## Pex7, Peroxisomal targeting signal 2 receptor, Mus musculus

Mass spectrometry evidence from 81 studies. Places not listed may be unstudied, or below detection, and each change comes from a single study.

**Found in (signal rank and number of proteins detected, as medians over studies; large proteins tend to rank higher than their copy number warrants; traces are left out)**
mini-oocytes | no. 2700 of 6000 (1 study)
intestine | no. 1800 of 2600 (1 study)
full-grown oocytes | no. 2400 of 4200 (1 study)
quadriceps muscle | no. 2600 of 4700 (2 studies, 2300 to 2900)
liver | no. 2900 of 5700 (47 studies, middle half 2600 to 3300)
IMG microglial cells | no. 3600 of 8300 (1 study)
skeletal muscle | no. 3400 of 6600 (2 studies, 2700 to 4100)
pancreatic islets | no. 3600 of 7200 (2 studies, 3200 to 3900)
hepatocytes | no. 3200 of 5500 (2 studies, 1500 to 4800)
immortalized bone marrow-derived macrophages | no. 2900 of 4400 (1 study)
late 1-cell embryo | no. 3300 of 5200 (2 studies, 3100 to 3400)
heart | no. 3400 of 5700 (2 studies, 3000 to 3800)
brown adipose tissue | no. 3800 of 7000 (2 studies, 3600 to 4100)
hypothalamus | no. 3700 of 6300 (1 study)
kidney tubules | no. 3800 of 6600 (1 study)
colon | no. 4600 of 9400 (2 studies, 3100 to 6200)
small intestine | no. 4000 of 6900 (1 study)
spinal cord stem cell cultures | no. 4300 of 7700 (1 study)
gonadal adipose tissue | no. 4000 of 6400 (1 study)
subcutaneous adipose tissue | no. 4900 of 8700 (1 study)
bone marrow inflammatory monocytes | no. 4300 of 6700 (1 study)
blood progenitor cells | no. 4900 of 8300 (1 study)
cytotoxic T cells | no. 4400 of 6600 (1 study)
visceral adipose tissue | no. 5100 of 8700 (1 study)
stomach | no. 4800 of 7700 (1 study)
kidney | no. 4600 of 7000 (6 studies, 3100 to 6100)
subcutaneous white adipose tissue | no. 4600 of 7100 (2 studies, 3700 to 5600)
cerebral cortex | no. 4700 of 6800 (1 study)
BV-2 cells | no. 5400 of 8100 (1 study)
glomeruli | no. 6400 of 9700 (1 study)
lung | no. 6500 of 9700 (1 study)

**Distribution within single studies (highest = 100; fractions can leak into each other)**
fractions of neural stem cells: cytosol 100, whole 62, nucleus 16

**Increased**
primary B cells from mouse lymph nodes; activated vs naive: 2.1× (n=3)
CD19+ B cells sorted from lymph nodes of adult C57BL/6 mice; LPS and IL-4 (24 h) vs naive: 4.5× (n=3)
membrane fraction of bone marrow cells from INR leukemic mice co-cultured with bone marrow endothelial cells; Compound 27 Elovl1 inhibitor (7 days) vs vehicle: 1.7× (n=3)
mouse C3H10T1/2 cells; Acly shRNA knockdown vs control: 1.7× (n=3)
CD8+ T cells from wild-type mice; CD3/CD28 stimulation for 48 h vs not stimulated, Foxk1 knockout: 2.3× (n=4)
mouse embryonic stem cell-derived gastruloids; 120 h vs 0 h: 1.7× (n=3)
liver tissue of adult male C57BL/6N mice on a high-fat diet vs liver tissue of adult male C57BL/6N mice on a chow diet; high-fat diet vs chow diet, both vehicle-treated: 1.7× (n=3)
oocytes isolated from mouse ovaries; postnatal day 15 vs day 10: 2.5× (n=6)
subcutaneous white adipose tissue of male C57BL/6J mice; cold (5 °C) vs thermoneutral (30 °C), 3 weeks: 1.7× (n=5)

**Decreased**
immortalized bone-marrow-derived macrophages from mice; Pam3CSK4 (100 ng/mL, 6 h) vs untreated: 3.9× (n=3)
immortalized bone-marrow-derived macrophages from mice; Pam3CSK4 priming then transfected Kdo2-lipid A vs untreated: 5× (n=3)
immortalized bone-marrow-derived macrophages from mice; Pam3CSK4 priming then transfected lipid IVa vs untreated: 2.6× (n=3)
livers of adult female mice after 24 h fasting; hepatocyte Tsc1 knockout with RagA GTP vs wild type: 1.6× (n=4)
liver of mice; liver-specific Lonp1 knockout vs wild type: 2.2× (n=3)
pancreas of mice; cerulein-induced acute pancreatitis vs sham: 1.7× (n=6)
RAW264.7-Dox-Cas9 mouse macrophage cells with Cas9 induced by doxycycline; LPS vs untreated, in ROSA control knockout cells: 1.5× (n=3)
spleen of C57BL/6J mice; 4 weeks vs 1 week of age: 1.6× (n=10)

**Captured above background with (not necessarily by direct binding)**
ChIP pull-downs of crosslinked chromatin from mouse R1E embryonic stem cells; TRF2 ChIP vs IgG ChIP: quantified only in TRF2 ChIP (n=4)

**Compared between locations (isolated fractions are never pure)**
Mus musculus; liver vs brain: 3.5× higher (n=2)
mouse neural stem cells; nucleus vs cytosol: 6.3× lower (n=4)